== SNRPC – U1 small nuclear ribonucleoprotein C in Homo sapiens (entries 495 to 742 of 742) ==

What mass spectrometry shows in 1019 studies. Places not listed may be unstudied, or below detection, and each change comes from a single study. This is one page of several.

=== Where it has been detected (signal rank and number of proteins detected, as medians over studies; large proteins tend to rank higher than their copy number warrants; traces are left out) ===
SCC61 cells; rank 2000 of 3300 (1 study)
glioblastoma cells; rank 2900 of 7200 (3 studies, 340 to 3500)
femoral artery; rank 2100 of 3600 (1 study)
T24 cells; rank 1900 of 3000 (3 studies, 410 to 2200)
Hs 578T cells; rank 2600 of 5600 (2 studies, 1800 to 3300)
RD cells (Homo sapiens with Enterovirus A71); rank 1800 of 2600 (1 study)
RERF-LC-KJ cells; rank 2000 of 3300 (1 study)
choroid plexus organoids; rank 2700 of 6300 (1 study)
primary hepatocytes; rank 2500 of 5400 (2 studies, 2300 to 2700)
thyroid gland; rank 2200 of 4100 (2 studies, 2100 to 2300)
HFF-1 cells; rank 2400 of 4700 (4 studies, 1300 to 3800)
liver; rank 2400 of 4800 (10 studies, middle half 1900 to 2700)
NCI-H1568 cells; rank 3000 of 7200 (1 study)
OKF6/TERT1 cells; rank 2300 of 4100 (1 study)
iPSC-derived neurons; rank 2900 of 6800 (6 studies, 520 to 5400)
iPSC-derived astrocytes; rank 2900 of 6800 (4 studies, 2100 to 3500)
Calu-3 cells; rank 3100 of 7400 (2 studies, 1500 to 4600)
iPS cells; rank 2200 of 3800 (4 studies, 2100 to 3800)
cancer cell lines; rank 3000 of 6900 (2 studies, 2900 to 3000)
Huh7 cells (Homo sapiens with MERS coronavirus); rank 3000 of 6900 (1 study)
Calu-3 cells (Homo sapiens with Severe acute respiratory syndrome coronavirus 2); rank 3100 of 7400 (3 studies, 1700 to 4900)
lymphoblastoid cells; rank 2200 of 3600 (2 studies, 1400 to 2900)
iPSC-derived neural cells; rank 3300 of 8300 (1 study)
skin mast cells; rank 2000 of 2900 (1 study)
QBI-293 cells; rank 3100 of 7000 (1 study)
colon mucosa; rank 2300 of 3700 (2 studies, 2200 to 2300)
right atrial appendage; rank 2300 of 3900 (1 study)
skeletal muscle myotubes; rank 2100 of 3300 (1 study)
blood neutrophils; rank 2400 of 4100 (5 studies, 1800 to 3300)
Huh7 cells (Homo sapiens with SARS coronavirus); rank 3000 of 6500 (1 study)
myoblasts (Homo sapiens with Zika virus); rank 2100 of 3300 (1 study)
SNU-423 cells; rank 3000 of 6600 (1 study)
fibroblasts (Homo sapiens with Human betaherpesvirus 5); rank 3100 of 6900 (1 study)
luminal progenitor cells; rank 2900 of 5800 (1 study)
ovarian carcinoma; rank 2500 of 4400 (1 study)
NALM-6 cells; rank 3400 of 8100 (1 study)
bone marrow mesenchymal stem cells; rank 3200 of 7100 (1 study)
PEO1 cells; rank 3000 of 6300 (1 study)
cortical organoids; rank 2400 of 4100 (2 studies, 2000 to 2900)
brain organoids (Homo sapiens with Oropouche virus); rank 2800 of 5200 (1 study)
retinal pigment epithelium; rank 3200 of 7100 (1 study)
frontal cortex; rank 2500 of 4100 (3 studies, 2000 to 2900)
liver metastasis; rank 3200 of 7000 (1 study)
macrophages; rank 2400 of 3900 (1 study)
OCI-Ly1 cells; rank 3400 of 7900 (1 study)
synovial membrane; rank 3200 of 7000 (1 study)
brain; rank 2900 of 5500 (2 studies, 2800 to 3000)
MDA-MB-468 cells; rank 2900 of 5600 (5 studies, 1700 to 5400)
HFF-1 cells (Homo sapiens with Human betaherpesvirus 5); rank 2800 of 5100 (1 study)
low-density neutrophils; rank 2200 of 3200 (1 study)
mesangial cells; rank 3200 of 6800 (1 study)
pancreatic neuroendocrine neoplasm; rank 3300 of 7000 (1 study)
osteoblasts; rank 3300 of 7100 (1 study)
breast tumor; rank 2300 of 3200 (3 studies, 1700 to 3900)
cancer-associated fibroblasts; rank 3300 of 6700 (2 studies, 3000 to 3500)
A549-hACE2 cells (Homo sapiens with Severe acute respiratory syndrome coronavirus 2); rank 3300 of 6700 (1 study)
aortic valve; rank 2500 of 3800 (1 study)
right atrium; rank 2900 of 5200 (2 studies, 2500 to 3300)
ABC-1 cells; rank 2300 of 3300 (1 study)
intracellular in epithelial cells (Pseudomonas aeruginosa with Homo sapiens); rank 2600 of 4200 (1 study)
transplanted colon organoids; rank 3300 of 6700 (1 study)
A549-hACE2 cells; rank 3300 of 6700 (1 study)
hepatocyte spheroids; rank 2500 of 3700 (1 study)
SCaBER cells; rank 3100 of 5400 (1 study)
endothelial cells; rank 2700 of 4300 (1 study)
CD4+ CAR-T cells; rank 3000 of 5100 (1 study)
intestinal organoid monolayers (Homo sapiens with microbial community); rank 3400 of 6300 (1 study)
A673 cells; rank 3300 of 5900 (2 studies, 3000 to 3500)
BT-549 cells; rank 3300 of 5900 (4 studies, 530 to 4800)
intestinal epithelial cell monolayers; rank 3200 of 5500 (1 study)
left ventricle; rank 2900 of 4700 (4 studies, 2300 to 4100)
OVSAHO cells; rank 3100 of 5000 (1 study)
kidney tubular epithelial cells; rank 4200 of 9200 (1 study)
TT cells; rank 4000 of 8100 (1 study)
IGROV1 cells; rank 3200 of 5200 (1 study)
esophagus; rank 3500 of 5900 (2 studies, 3100 to 3900)
HFFF-TERT fibroblasts (Homo sapiens with Human betaherpesvirus 5); rank 3800 of 7000 (2 studies, 3500 to 4200)
A549 cells (Homo sapiens with Influenza B virus); rank 3400 of 5300 (1 study)
TEX cells; rank 3900 of 6800 (1 study)
ES-2 cells; rank 3300 of 4800 (1 study)
colon goblet cells; rank 3900 of 6800 (1 study)
left atrium; rank 3500 of 5300 (1 study)
renal proximal tubular epithelial cells; rank 3900 of 6400 (1 study)
D283 Med cells; rank 4800 of 9600 (1 study)
kidney tubulointerstitium; rank 4000 of 6800 (1 study)
metastatic pancreatic ductal adenocarcinoma tumor; rank 4100 of 7000 (1 study)
HaCaT cells (Homo sapiens with Human alphaherpesvirus 1); rank 3700 of 5800 (1 study)
iPSC-derived retinal pigment epithelium; rank 4300 of 7600 (1 study)
tumor; rank 3900 of 6200 (1 study)
renal proximal tubular epithelial cells (Homo sapiens with BK polyomavirus); rank 4000 of 6400 (1 study)
HCCLM3 cells; rank 3800 of 5800 (1 study)
patient-derived tumoroids; rank 4000 of 6600 (1 study)
MDA-MB-231-LM2 cells; rank 3800 of 5600 (1 study)
KBM-7 cells; rank 4500 of 7500 (1 study)
exocrine pancreas parenchyma; rank 4000 of 5900 (1 study)
fibroblasts (Homo sapiens with human cytomegalovirus); rank 4300 of 6600 (1 study)
skin tumor; rank 4300 of 6500 (1 study)
MEL202 R625G-DEG cells; rank 5200 of 7900 (1 study)
cultured breast cell line; rank 4900 of 6900 (1 study)
urothelial cells (Homo sapiens with BK polyomavirus); rank 5100 of 7500 (1 study)
urothelial cells; rank 5200 of 7500 (1 study)

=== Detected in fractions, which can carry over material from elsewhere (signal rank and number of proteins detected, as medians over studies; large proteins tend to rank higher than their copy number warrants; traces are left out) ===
HD-MB03 cells, nucleus; rank 78 of 2200 (1 study)
naive pluripotent stem cells, chromatin; rank 180 of 5600 (1 study)
HEK293 cells, exported nanoparticle-condensate complexes; rank 120 of 2500 (1 study)
U2OS cells, nucleus; rank 120 of 1600 (1 study)
HEK293 cells, nucleoplasm; rank 200 of 3700 (2 studies, 86 to 300)
HAP1 cells, nucleus; rank 180 of 2400 (1 study)
MDA-MB-231 cells, nucleus; rank 260 of 4600 (1 study)
A549 cells, nucleus; rank 160 of 1500 (1 study)
NGP cells, plasma membrane; rank 310 of 5500 (1 study)
HEK293 cells, chromatin; rank 320 of 4500 (1 study)
HEK293F cells, nucleus; rank 360 of 5100 (1 study)
HEK293 cells, Sarkosyl-soluble fraction; rank 360 of 3300 (1 study)
KBM-7 cells, chromatin; rank 370 of 3200 (1 study)
16HBE14o- cells, microvesicles; rank 540 of 3800 (1 study)
HCT116 cells, nucleus; rank 520 of 3100 (2 studies, 220 to 820)
OMM2.5 cells, extracellular vesicles; rank 380 of 1600 (1 study)
rhabdomyosarcoma cells, membranes; rank 820 of 4500 (1 study)
NLF cells, plasma membrane; rank 840 of 4300 (1 study)
IMR-90 cells, soluble fraction; rank 1100 of 7100 (1 study)
HCT116 cells, mitochondria; rank 710 of 2700 (1 study)
RPE1 cells, chromatin; rank 930 of 4600 (1 study)
hippocampus, RIPA buffer extract; rank 930 of 4200 (1 study)
HCT116 cells, cytoplasm; rank 840 of 3200 (1 study)
MDA-MB-231 cells, cytosol; rank 990 of 4200 (1 study)
SK-N-BE(2)-C cells, plasma membrane; rank 1100 of 4900 (1 study)
foreskin fibroblasts, nucleus; rank 1100 of 4500 (1 study)
Kelly cells, plasma membrane; rank 980 of 3400 (1 study)
IMR-90 cells, insoluble fraction; rank 1500 of 7300 (1 study)
BLaER1 cells, chromatin; rank 1300 of 4800 (1 study)
IMR-5 cells, plasma membrane; rank 1200 of 4500 (1 study)
fibroblasts, nucleus; rank 1700 of 6600 (1 study)
iPSC-derived cardiac fibroblast matrix, decellularized extracellular matrix; rank 1600 of 5700 (1 study)
fibroblasts, nucleus (Homo sapiens with Murine respirovirus); rank 1800 of 6600 (1 study)
engineered vascular tissue, soluble extract; rank 2300 of 8100 (1 study)

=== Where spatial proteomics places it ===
nucleus; U2OS cells, NCI-H1568 cells, NCI-H1975 cells, NCI-H2009 cells, NCI-H727 cells, liver, HEK293 cells, SGBS preadipocytes, iNeurons

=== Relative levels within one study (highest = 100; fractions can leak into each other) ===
bone cancer cell lines 100, haematopoietic and lymphoid cancer cell lines 86, endometrium cancer cell lines 65, esophagus cancer cell lines 65, down to thyroid cancer cells 30
embryoid bodies 100, induced pluripotent stem cells 63, foreskin fibroblasts 52
SET-2 cells 100, KG-1a cells 83, RS4;11 cells 83, HEL92.1.7 cells 79, down to HL-60 cells 41
SU.86.86 cells 100, KYSE-270 cells 81, COR-L24 cells 60, TT cells 27
HepG2 cells 100, HuH-1 cells 97, HLF cells 95, Hep3B cells 91, down to SNU-387 cells 35
SW1990 cells 100, AsPC-1 cells 56, MIA PaCa-2 cells 48, HPAC cells 32, down to Panc 10.05 cells 17
HepG2 cells 100, HuH-1 cells 97, HLF cells 95, Hep3B cells 91, down to PH5CM-LTb1 cells 24
fractions of neural stem cells: nucleus 100, whole 42, cytosol 35

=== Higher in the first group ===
3D culture vs 2D adherent culture, control shGFP cells, in human A673 Ewing sarcoma cells: 1.4x (n=3)
doxycycline-induced EWSR1-FLI1 knockdown vs untreated, in human A673 Ewing sarcoma cells with doxycycline-inducible EWSR1-FLI1 shRNA: 1.6x (n=3)
hESC-macrophage engraftment vs no macrophages, day 3, in engineered cardiac microtissues from human embryonic stem cell-derived cardiomyocytes and fibroblasts: 1.9x (n=7)
colorectal cancer tumor vs adjacent normal tissue, in colon tissue from colorectal cancer patients: 1.6x (n=45)
colorectal adenocarcinoma vs matched benign colonic mucosa, in colorectal adenocarcinoma tissue of colorectal cancer patients vs colonic mucosa of colorectal cancer patients: 1.5x (n=15)
embryoid bodies vs iPSCs, in embryoid bodies differentiated from human hi12 iPSCs vs human hi12 induced pluripotent stem cells: 1.6x (n=3)
doxycycline-induced EWSR1-FLI1 knockdown vs untreated, in human EW-7 Ewing sarcoma cells with doxycycline-inducible EWSR1-FLI1 shRNA: 1.8x (n=3)
SARS-CoV infection (48 h) vs mock, in human Huh7 hepatoma cells: 1.6x (n=3)
poliovirus (4 h) vs mock, in polysomes isolated from human Huh7 cells: 1.7x (n=3)
Inflachromene (5 days) vs untreated, in proliferative early-passage human IMR90 lung fibroblasts: 1.6x (n=3)
iPSC 201B7 vs parental dermal fibroblasts, in human induced pluripotent stem cells 201B7 vs human dermal fibroblasts HDF1388 in culture: 2.6x (n=3)
activation for 18 h vs unstimulated, in human Jurkat T cells: 2.5x (n=3)
hepatocellular carcinoma tumor vs adjacent non-tumor tissue, in liver tissue from patients with hepatocellular carcinoma: 1.7x (n=124)
formalin-fixed paraffin-embedded vs fresh frozen preservation, in WHO grade I meningioma tumour tissue from patients: 2x (n=8)
temozolomide for 6 days vs untreated, in human U251 glioblastoma cells under continuous temozolomide treatment: 1.7x (n=5)

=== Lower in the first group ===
doxycycline-induced EWSR1-ERG knockdown vs untreated, in human CHLA-25 Ewing sarcoma cells with doxycycline-inducible EWSR1-ERG shRNA: 1.6x (n=3)
14 days of differentiation (PBS) vs undifferentiated, in human neural stem cells differentiated in culture for 14 days vs human neural stem cells in culture: 1.6x (n=3)
cerebral amyloid angiopathy vs non-demented controls (Braak 0-3), in frontal cortex tissue homogenates from human donors: 1.6x (n=5)
MG132 vs DMSO in cysteine-free medium, in human HEK293T cells: 1.6x (n=4)
day 12 of hepatogenic differentiation vs day 0 undifferentiated, in human induced pluripotent stem cells undergoing hepatogenic differentiation: 1.7x (n=4)
day 12 of HC3X differentiation vs day 0 undifferentiated, in human induced pluripotent stem cells undergoing hepatogenic differentiation: 2.5x (n=4)
day 20 of HC3X differentiation vs day 0 undifferentiated, in human induced pluripotent stem cells undergoing hepatogenic differentiation: 2.9x (n=4)
ionizing radiation-induced senescence vs proliferating cells, in human hTERT RPE-1 retinal pigment epithelial cells: 1.8x (n=4)
Ngn2-induced neurons (18 days) vs hiPSCs, in human hiPSC-derived Ngn2-induced neurons vs human hiPSCs: 2.9x (n=2)
day 40 neurons vs undifferentiated iPSCs, in human iPSC-derived NGN2-induced glial-free excitatory neurons (igNeurons) differentiated from iPSCs: 3x (n=3)
ATG12 knockout vs wild type, in human H9 embryonic stem cell-derived induced neurons at day 20 of differentiation: 1.3x (n=4)
day 7 of neuronal induction vs undifferentiated iPSCs, in human iPSC-derived cells carrying doxycycline-inducible NGN2, cultured feeder-free: 1.7x (n=3)
day 14 of neuronal induction vs undifferentiated iPSCs, in human iPSC-derived cells carrying doxycycline-inducible NGN2, cultured feeder-free: 1.9x (n=3)
pro-fibrotic conditions (no bFGF, higher seeding density) vs control (bFGF), in decellularized extracellular matrix deposited by iPSC-derived cardiac fibroblasts: 2.7x (n=3)
day 60 vs day 5 of maturation, cTnC D65A mutant, in human iPSC-derived cardiomyocytes: 4.7x (n=3)
day 17 of differentiation vs day 0, in human induced pluripotent stem cells differentiated into keratinocytes in culture: 2x (n=5)
day 14 of neuronal differentiation vs undifferentiated iPSCs, in human KOLF2.1J iPSCs differentiated into neurons in culture: 2x (n=5)
day 21 of neuronal differentiation vs undifferentiated iPSCs, in human KOLF2.1J iPSCs differentiated into neurons in culture: 2.6x (n=5)
day 28 of neuronal differentiation vs undifferentiated iPSCs, in human KOLF2.1J iPSCs differentiated into neurons in culture: 3.4x (n=5)
day 21 of differentiation vs day 0 iPSCs, in human Ff-I01 iPSCs differentiated into hepatocyte-like cells in 2D culture: 1.8x (n=3)
LIN28A overexpression vs empty vector, in human K562 cells stably transduced with a lentiviral vector: 1.5x (n=3)
differentiation day 3 (72 h) vs proliferating myoblasts (day -1), in immortalized human KM155C25 skeletal muscle satellite cells: 1.3x (n=3)
differentiation day 4 (96 h) vs proliferating myoblasts (day -1), in immortalized human KM155C25 skeletal muscle satellite cells: 1.5x (n=3)
LNCaP prostate cancer cells vs benign RWPE-1 cells, both in MEM, in human LNCaP prostate cancer cells vs human RWPE-1 benign prostate epithelial cells: 1.5x (n=3)
co-culture with neural progenitor cells vs spheroids alone, in human MCF-7 breast cancer cells FACS-sorted from 3D spheroids: 2x (n=4)
palbociclib (7 days) vs DMSO, in serum-containing medium, in human MDA-MB-231 breast cancer cells: 2.3x (n=2)
palbociclib (7 days) vs DMSO, serum-free medium for the last 24 h, in human MDA-MB-231 breast cancer cells: 1.6x (n=3)
PMA vs untreated, in human MO3.13 oligodendroglial cell line: 2x (n=3)
IGF1 supplementation vs none, day 9 of differentiation, in primary human myotubes differentiated in culture from skeletal muscle myoblasts in serum-free medium: 1.6x (n=4)
IGF1 supplementation vs none, day 10 of differentiation, in primary human myotubes differentiated in culture from skeletal muscle myoblasts in serum-free medium: 1.9x (n=4)
wheldone (1 µM, 24 h) vs DMSO, in human OV231 ovarian cancer cells: 1.6x (n=3)
wheldone (1 µM, 24 h) vs DMSO, in human OVCAR3 ovarian cancer cells: 1.5x (n=3)
5 uM brequinar (7 days) vs DMSO, in human PaTu-8902 pancreatic cancer cells: 1.5x (n=3)
PC3 prostate cancer cells vs benign RWPE-1 cells, both in MEM, in human PC3 prostate cancer cells vs human RWPE-1 benign prostate epithelial cells: 1.7x (n=3)
day 18 vs day 0 of neuronal induction, 2D culture, in human ReNcell neural stem cells differentiated into neurons: 1.5x (n=2)
day 8 vs day 0 of neuronal induction, 3D culture, in human ReNcell neural stem cells differentiated into neurons: 1.7x (n=2)
day 18 vs day 0 of neuronal induction, 3D culture, in human ReNcell neural stem cells differentiated into neurons: 2.5x (n=2)
palbociclib 6 days vs 2 days, in human RPE1 cells arrested in G1 with palbociclib: 1.4x (n=3)
palbociclib alone (enlarged) vs palbociclib plus Torin1 for 6 days, in human RPE1 cells arrested in G1 with palbociclib: 1.4x (n=3)
EPEC-1 TirAA infection (2 h) vs uninfected, in human SNU-C5 colorectal cancer cells: 1.3x (n=2)
DOT1L inhibitor plus EZH2 inhibitor vs DMSO, in human SU-DHL-6 diffuse large B cell lymphoma cells: 1.9x (n=4)
20 nm ammonium gold nanoparticles (15 µg/mL, 24 h) vs untreated, in undifferentiated human THP-1 monocytic cells: 2.1x (n=3)
DON plus prostratin vs untreated, in human U937 promonocytic cells: 1.3x (n=3)

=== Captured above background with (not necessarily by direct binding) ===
anti-PP4C vs IgG, control shRNA, in immunoprecipitates from human 59M ovarian cancer cells: quantified only in ctrl PP4C IP (n=3)
anti-PPP4R3B vs IgG, control shRNA, in immunoprecipitates from human 59M ovarian cancer cells: quantified only in ctrl R3B IP (n=3)
BioID2-CRBN pull-down vs control, in streptavidin pull-downs of biotinylated proteins from cultured human epithelial cells expressing BioID2 constructs: 3.4x (n=5)
Sid bait pull-down vs resin without bait, untreated cells, in Sid-bait resin pull-downs from human cultured cells: quantified only in untreated, Sid (n=3)
Sid bait pull-down vs resin without bait, monensin-treated cells, in Sid-bait resin pull-downs from human cultured cells: quantified only in monensin, Sid (n=3)
SpCas9-Flag pull-down vs negative control pull-down, in anti-FLAG pull-downs from human DU145 cells: 2.5x (n=3)
x-alk-IAA probe with UV vs without UV, in neutravidin pull-downs of clicked probe-labeled proteins from human epithelial cancer cells: quantified only in x-alk-IAA UV (n=4)
anti-ASPSCR1 IP vs control IgG IP, in nuclear extracts of human FU-UR-1 renal cell carcinoma cells: 2.2x (n=2)
SLC12A6 pull-down vs GFP-SH control pull-down, in Strep-Tactin pull-downs from human HEK293 cells with doxycycline-induced tagged protein expression: 7.3x (n=2)
anti-CCT3 IP vs mock IgG IP, nuclear fraction, in pull-downs from the nuclear fraction of DSP-crosslinked human HEK293-F cells: quantified only in nucleus CCT3 (n=4)
wild-type eGFP-FUS co-IP vs FLAG-eGFP control co-IP, in anti-GFP co-IPs from human HEK293T cells expressing eGFP-tagged proteins: quantified only in WT FUS (n=3)
P525L eGFP-FUS co-IP vs FLAG-eGFP control co-IP, in anti-GFP co-IPs from human HEK293T cells expressing eGFP-tagged proteins: quantified only in P525L FUS (n=3)
GFP-TDIF short pull-down vs GFP alone, in GFP-Trap pull-downs from human HEK293T cells transfected with GFP: quantified only in TDIF short (n=3)
StrepII-GIGYF2 pull-down with RNase A vs mock transfection beads, in StrepII pull-downs from human HEK293T cells: 5.8x (n=3)
StrepII-GIGYF2 pull-down from spliceostatin A-treated cells vs mock transfection beads, in StrepII pull-downs from human HEK293T cells: 3.4x (n=3)
BioID-Myc-EYA4 pull-down vs BioID-Myc alone, in streptavidin pull-downs of biotinylated proteins from human HEK293T cells expressing BioID-Myc constructs: 4.6x (n=4)
GFP-SNRPD2 pull-down vs GFP alone, in anti-GFP pull-downs from human Hs578T breast cancer cells expressing GFP-tagged bait vs anti-GFP pull-downs from human Hs578T breast cancer cells expressing GFP: 36x (n=4)
probe BG135 pull-down vs control beads, in streptavidin bead pull-downs from lysate of human INA-6 myeloma cells: 4.2x (n=3)
probe BG137 pull-down vs control beads, in streptavidin bead pull-downs from lysate of human INA-6 myeloma cells: 13x (n=3)
probe BG138 pull-down vs control beads, in streptavidin bead pull-downs from lysate of human INA-6 myeloma cells: 2.8x (n=3)
anti-FUS IP vs anti-Flag control IP, wild-type, arsenite-stressed, in immunoprecipitates from human induced pluripotent stem cells: quantified only in WT arsenite FUS IP (n=3)
wild-type FUS-eGFP pull-down vs untargeted control pull-down, in anti-GFP pull-downs from human iPSC-derived neurons: quantified only in FUS WT (n=3)
P525L FUS-eGFP pull-down vs untargeted control pull-down, in anti-GFP pull-downs from human iPSC-derived neurons: quantified only in FUS P525L (n=3)
anti-ER pull-down vs rabbit IgG, both DMSO-treated, in RIME pull-downs from human MCF7 cells: 2.8x (n=4)
anti-ER pull-down vs rabbit IgG, both Nutlin-treated, in RIME pull-downs from human MCF7 cells: 2.6x (n=4)
anti-PCGF6 pull-down vs rabbit IgG, DMSO-treated cells, in RIME pull-downs from human OCI-Ly7 lymphoma cells: quantified only in PCGF6 DMSO (n=4)
UVC-irradiated EdU-labelled vs UVC-irradiated unlabelled, in anti-EdU/streptavidin pull-downs of repaired chromatin from hTert-immortalised human skin fibroblasts: 2.5x (n=3)
MCL1 pull-down vs control IgG, in HUWE1 siRNA cells, in immunoprecipitates from human U2OS cells: quantified only in MCL1 IP, HUWE1 knockdown (n=3)

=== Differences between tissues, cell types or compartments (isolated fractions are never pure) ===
nucleus vs cytosol, resting cells, in Homo sapiens CD4+ T cells: 7x higher (n=3)
membrane/organelle fraction vs cytosol, resting cells, in Homo sapiens CD4+ T cells: 4.7x higher (n=3)
isolated cerebral vessels vs bulk cortical tissue, in cortical brain tissue of healthy adult humans: 2x higher (n=4)
nucleus vs cytoplasm in mock-infected cells, in Homo sapiens cultured cells: 25x higher (n=4)
foreskin fibroblasts vs H9 embryonic stem cells, in Homo sapiens: 1.3x lower (n=3)
nuclear vs cytoplasmic fraction, mock-infected, in Homo sapiens foreskin fibroblasts: 4.2x higher (n=3)
nuclear fraction vs cytoplasmic fraction, in Homo sapiens HEK293F cells: 39x higher (n=4)
HT-29 cells vs iPSCs, in Homo sapiens: 1.4x lower (n=3)
100,000 g pellet vs 10,000 g pellet, in extracellular vesicles from conditioned medium of human Jurkat cells: 1.7x lower (n=3)
CD44-negative GLAST-negative oligodendrocyte-like cells vs CD44-positive GLAST-positive astrocyte-like cells, in sorted cells of the IDH1-mutant astrocytoma-derived line LGG275 after growth factor withdrawal: 1.5x higher (n=3)
nucleus vs whole cell input, in human neural stem cells: 2.2x higher (n=4)
nucleus vs cytosol, in human neural stem cells: 2.8x higher (n=4)

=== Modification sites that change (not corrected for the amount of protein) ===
K3 acetylation (P09234): HDAC3 knockout with catalytically inactive HDAC3 vs wild type, in human HAP1 cells: 1.5x higher (n=3)
S17 phosphorylation (P09234): calcium ionophore-derived EVs (30 min) vs PBS, in human HMEC-1 microvascular endothelial cells: 1.8x lower (n=3)
S17 phosphorylation (P09234): MRTX1257 (24 h) vs DMSO, in human MIA PaCa-2 pancreatic cancer cells: 1.5x lower (n=4)
S17 phosphorylation (P09234): LB-100 (4 µM, 12 h) vs untreated, in human SW-480 colorectal adenocarcinoma cells: 3.2x higher (n=4)
S17 phosphorylation (P09234): 10 µM ALGERNON (72 h) vs untreated, in human U251 glioblastoma cells: 2x higher (n=4)
Y12 phosphorylation (P09234): MRTX1257 (72 h) vs DMSO, in human SW837 colorectal cancer cells: 1.6x lower (n=4)